rplN Large ribosomal subunit protein uL14, Cupriavidus metallidurans

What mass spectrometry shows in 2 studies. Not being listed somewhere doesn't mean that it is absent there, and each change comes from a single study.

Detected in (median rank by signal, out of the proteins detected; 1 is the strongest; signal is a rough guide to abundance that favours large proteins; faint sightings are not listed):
- cultured cells  rank 650 of 1900 (2 studies, 470 to 830)

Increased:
- Cupriavidus metallidurans CH34 cells in mineral water; copper ions (3 days) vs untreated: 2.9× (n=3)
- Cupriavidus metallidurans CH34 cells in mineral water; copper ions (4 days) vs untreated: 2.5× (n=3)